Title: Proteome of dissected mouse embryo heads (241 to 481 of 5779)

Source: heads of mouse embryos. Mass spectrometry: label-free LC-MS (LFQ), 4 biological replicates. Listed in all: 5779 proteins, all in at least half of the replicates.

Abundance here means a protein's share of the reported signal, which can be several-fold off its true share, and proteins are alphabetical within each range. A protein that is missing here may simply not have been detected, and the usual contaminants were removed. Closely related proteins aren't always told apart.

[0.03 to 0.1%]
Aars1 Alanine--tRNA ligase, cytoplasmic
Abce1 ATP-binding cassette sub-family E member 1
Abcf2 ATP-binding cassette sub-family F member 2
Aco2 Aconitate hydratase, mitochondrial
Actn1 Alpha-actinin-1
Adh5 Alcohol dehydrogenase class-3
Ahnak AHNAK nucleoprotein
Akr1b1 Aldo-keto reductase family 1 member B1
Alb Albumin
Anp32b Acidic leucine-rich nuclear phosphoprotein 32 family member B
Anp32e Acidic leucine-rich nuclear phosphoprotein 32 family member E
Ap2b1 AP-2 complex subunit beta
Api5 Apoptosis inhibitor 5
Atp1a1 Sodium/potassium-transporting ATPase subunit alpha-1
Atp2a2 Sarcoplasmic/endoplasmic reticulum calcium ATPase 2
Atp5po ATP synthase peripheral stalk subunit OSCP, mitochondrial
Atxn10 Ataxin-10
Blmh Bleomycin hydrolase
Btf3 Transcription factor BTF3
Bzw1 eIF5-mimic protein 2
Cacybp Calcyclin-binding protein
Canx Calnexin
Cap1 Adenylyl cyclase-associated protein 1
Capzb F-actin-capping protein subunit beta
Cbx3 Chromobox protein homolog 3
Cdc37 Hsp90 co-chaperone Cdc37
Cdk1 Cyclin-dependent kinase 1
Chd4 Chromodomain-helicase-DNA-binding protein 4
Ckb Creatine kinase B-type
Cnbp CCHC-type zinc finger nucleic acid binding protein
Cnn3 Calponin-3
Copa Coatomer subunit alpha
Copb2 Coatomer subunit beta'
Crabp2 Cellular retinoic acid-binding protein 2
Cs Citrate synthase, mitochondrial
Csde1 Cold shock domain-containing protein E1
Ctnna1 Catenin alpha-1
Ctps1 CTP synthase 1
Dars1 Aspartate--tRNA ligase, cytoplasmic
Dbn1 Drebrin
Ddost Dolichyl-diphosphooligosaccharide--protein glycosyltransferase 48 kDa subunit
Ddx1 ATP-dependent RNA helicase DDX1
Ddx17 Probable ATP-dependent RNA helicase DDX17
Dhx15 ATP-dependent RNA helicase DHX15
Dnaja1 DnaJ homolog subfamily A member 1
Dnmt1 DNA (cytosine-5)-methyltransferase 1
Eif2s1 Eukaryotic translation initiation factor 2 subunit 1
Eif3b Eukaryotic translation initiation factor 3 subunit B
Eif3d Eukaryotic translation initiation factor 3 subunit D
Eif3e Eukaryotic translation initiation factor 3 subunit E
Eif3f Eukaryotic translation initiation factor 3 subunit F
Eif3h Eukaryotic translation initiation factor 3 subunit H
Eif3i Eukaryotic translation initiation factor 3 subunit I
Eif3k Eukaryotic translation initiation factor 3 subunit K
Eif3l Eukaryotic translation initiation factor 3 subunit L
Elavl1 ELAV-like protein 1
Erh Enhancer of rudimentary homolog
Etf1 Eukaryotic peptide chain release factor subunit 1
Fabp5 Fatty acid-binding protein 5
Fbl rRNA 2'-O-methyltransferase fibrillarin
Fkbp3 Peptidyl-prolyl cis-trans isomerase FKBP3
Flnb Filamin-B
Fn1 Fibronectin
Fubp1 Far upstream element-binding protein 1
Fxr1 RNA-binding protein FXR1
Ganab Neutral alpha-glucosidase AB
Gars1 Glycine--tRNA ligase
Gcn1 Stalled ribosome sensor GCN1
Gmps GMP synthase [glutamine-hydrolyzing]
Gnb1 Guanine nucleotide-binding protein G(I)/G(S)/G(T) subunit beta-1
Gspt1 Eukaryotic peptide chain release factor GTP-binding subunit ERF3A
Gtf2i General transcription factor II-I
Hdac1 Histone deacetylase 1
Hdlbp Vigilin
Hk2 Hexokinase-2
Hmgb3 High mobility group protein B3
Hmgcs1 Hydroxymethylglutaryl-CoA synthase, cytoplasmic
Hnrnpa0 Heterogeneous nuclear ribonucleoprotein A0
Huwe1 E3 ubiquitin-protein ligase HUWE1
Hyou1 Hypoxia up-regulated protein 1
Iars1 Isoleucine--tRNA ligase, cytoplasmic
Idh2 Isocitrate dehydrogenase [NADP], mitochondrial
Igf2bp3 Insulin-like growth factor 2 mRNA-binding protein 3
Igf2r Cation-independent mannose-6-phosphate receptor
Ilf2 Interleukin enhancer-binding factor 2
Ilf3 Interleukin enhancer binding factor 3
Ipo7 Importin-7
Ipo9 Importin-9
Kars1 Lysine--tRNA ligase
Kpna2 Importin subunit alpha-1
Krt8 Keratin, type II cytoskeletal 8
Lap3 Cytosol aminopeptidase
Lars1 Leucine--tRNA ligase, cytoplasmic
Lrpprc Leucine-rich PPR motif-containing protein, mitochondrial
Lrrc59 Leucine-rich repeat-containing protein 59
Map1b Microtubule-associated protein 1B
Mapre1 Microtubule-associated protein RP/EB family member 1
Marcks Myristoylated alanine-rich C-kinase substrate
Mat2a S-adenosylmethionine synthase isoform type-2
Mcm4 DNA replication licensing factor MCM4
Mcm7 DNA replication licensing factor MCM7
Mdh1 Malate dehydrogenase, cytoplasmic
Mki67 Proliferation marker protein Ki-67
Msh2 DNA mismatch repair protein Msh2
Msn Moesin
Mthfd1 C-1-tetrahydrofolate synthase, cytoplasmic
Myl12b Myosin regulatory light chain 12B
Myl6 Myl6 protein
Naa15 N-alpha-acetyltransferase 15, NatA auxiliary subunit
Naca Nascent polypeptide-associated complex subunit alpha, muscle-specific form
Nop56 Nucleolar protein 56
Nop58 Nucleolar protein 58
Nsun2 RNA cytosine C(5)-methyltransferase NSUN2
Nudc Nuclear migration protein nudC
Numa1 Nuclear mitotic apparatus protein 1
Nup93 Nuclear pore complex protein Nup93
Pabpc4 Polyadenylate-binding protein
Pcbp2 Poly(rC)-binding protein 2
Pdia6 Protein disulfide-isomerase A6
Pebp1 Phosphatidylethanolamine-binding protein 1
Pfas Phosphoribosylformylglycinamidine synthase
Pgd 6-phosphogluconate dehydrogenase, decarboxylating
Phb1 Prohibitin 1
Phb2 Prohibitin-2
Ppa1 Inorganic pyrophosphatase
Ppid Peptidyl-prolyl cis-trans isomerase D
Ppp1ca Serine/threonine-protein phosphatase PP1-alpha catalytic subunit
Prdx4 Peroxiredoxin-4
Prdx6 Peroxiredoxin-6
Prep Prolyl endopeptidase
Psip1 PC4 and SFRS1-interacting protein
Psma1 Proteasome subunit alpha type-1
Psma3 Proteasome subunit alpha type-3
Psma4 Proteasome subunit alpha type-4
Psma5 Proteasome subunit alpha type-5
Psma6 Proteasome subunit alpha type-6
Psma7 Proteasome subunit alpha type-7
Psmb1 Proteasome subunit beta type-1
Psmb5 Proteasome subunit beta type-5
Psmc1 26S proteasome regulatory subunit 4
Psmc2 26S proteasome regulatory subunit 7
Psmc3 26S proteasome regulatory subunit 6A
Psmc4 26S proteasome regulatory subunit 6B
Psmc5 26S proteasome regulatory subunit 8
Psmc6 26S proteasome regulatory subunit 10B
Psmd1 26S proteasome non-ATPase regulatory subunit 1
Psmd11 26S proteasome non-ATPase regulatory subunit 11
Psmd13 26S proteasome non-ATPase regulatory subunit 13
Psmd3 26S proteasome non-ATPase regulatory subunit 3
Ptges3 Prostaglandin E synthase 3
Puf60 Poly(U)-binding-splicing factor PUF60
Qars1 Glutamine--tRNA ligase
Raly RNA-binding protein Raly
Ranbp2 E3 SUMO-protein ligase RanBP2
Rangap1 Ran GTPase-activating protein 1
Rars1 Arginine--tRNA ligase, cytoplasmic
Rbbp4 Histone-binding protein RBBP4
Rbbp7 Histone-binding protein RBBP7
Rbm14 RNA-binding protein 14
Rbm39 RNA-binding protein 39
Rbmxl1 RNA binding motif protein, X-linked-like-1
Rhoa Transforming protein RhoA
Rpl18a Large ribosomal subunit protein eL20
Rpl21 Large ribosomal subunit protein eL21
Rpl22 Large ribosomal subunit protein eL22
Rpl22l1 Ribosomal protein eL22-like 1
Rpl28 Large ribosomal subunit protein eL28
Rpl31 Large ribosomal subunit protein eL31
Rpl35a Large ribosomal subunit protein eL33
Rpl36 Large ribosomal subunit protein eL36
Rpl37a Large ribosomal subunit protein eL43
Rpl38 Large ribosomal subunit protein eL38
Rpn1 Dolichyl-diphosphooligosaccharide--protein glycosyltransferase subunit 1
Rps10 Small ribosomal subunit protein eS10
Rps15 Small ribosomal subunit protein uS19
Rps17 Small ribosomal subunit protein eS17
Rps21 Small ribosomal subunit protein eS21
Rps23 Small ribosomal subunit protein uS12
Rps24 Small ribosomal subunit protein eS24
Rps29 Small ribosomal subunit protein uS14
Rrbp1 Ribosome-binding protein 1
Rrm1 Ribonucleoside-diphosphate reductase large subunit
Rsl1d1 Ribosomal L1 domain-containing protein 1
Rtcb RNA-splicing ligase RtcB homolog
Ruvbl1 RuvB-like 1
Ruvbl2 RuvB-like 2
Sae1 SUMO-activating enzyme subunit 1
Sdha Succinate dehydrogenase [ubiquinone] flavoprotein subunit, mitochondrial
Septin11 Septin-11
Sf3a1 Splicing factor 3A subunit 1
Sf3b1 Splicing factor 3B subunit 1
Sf3b2 Splicing factor 3B subunit 2
Sf3b3 Splicing factor 3B subunit 3
Shmt2 Serine hydroxymethyltransferase, mitochondrial
Slc25a4 ADP/ATP translocase 1
Smarca5 SWI/SNF-related matrix-associated actin-dependent regulator of chromatin subfamily A member 5
Smarcc1 SWI/SNF complex subunit SMARCC1
Smc2 Structural maintenance of chromosomes protein 2
Snd1 Staphylococcal nuclease domain-containing protein 1
Snrpd2 Small nuclear ribonucleoprotein Sm D2
Snrpd3 Small nuclear ribonucleoprotein Sm D3
Sptbn1 Spectrin beta chain, non-erythrocytic 1
Srm Spermidine synthase
Srrm2 Serine/arginine repetitive matrix protein 2
Srsf1 Serine/arginine-rich splicing factor 1
Srsf2 Serine/arginine-rich splicing factor 2
Srsf3 Serine/arginine-rich splicing factor 3
Srsf6 Serine/arginine-rich splicing factor 6
Srsf7 Serine/arginine-rich splicing factor 7
Ssb Lupus La protein homolog
Ssrp1 FACT complex subunit SSRP1
St13 Hsc70-interacting protein
Strap Serine-threonine kinase receptor-associated protein
Sumo2 Small ubiquitin-related modifier 2
Syncrip Heterogeneous nuclear ribonucleoprotein Q
Taldo1 Transaldolase
Tardbp TAR DNA-binding protein 43
Thop1 Thimet oligopeptidase
Tln1 Talin-1
Tnpo1 Transportin-1
Top1 DNA topoisomerase 1
Tpm4 Tropomyosin alpha-4 chain
Tpp2 Tripeptidyl-peptidase 2
Trap1 Heat shock protein 75 kDa, mitochondrial
Tubb2b Tubulin beta-2B chain
Tufm Elongation factor Tu, mitochondrial
Txnrd1 Thioredoxin reductase 1, cytoplasmic
Ube2d3 Ubiquitin-conjugating enzyme E2 D3
Ube2i SUMO-conjugating enzyme UBC9
Ube2n Ubiquitin-conjugating enzyme E2 N
Uhrf1 E3 ubiquitin-protein ligase UHRF1
Umps Uridine 5'-monophosphate synthase
Upf1 Regulator of nonsense transcripts 1
Uqcrc1 Cytochrome b-c1 complex subunit 1, mitochondrial
Uqcrc2 Cytochrome b-c1 complex subunit 2, mitochondrial
Vcl Vinculin
Vdac2 Non-selective voltage-gated ion channel VDAC2
Xpo1 Exportin-1
Ywhab 14-3-3 protein beta/alpha
Ywhag 14-3-3 protein gamma
Ywhah 14-3-3 protein eta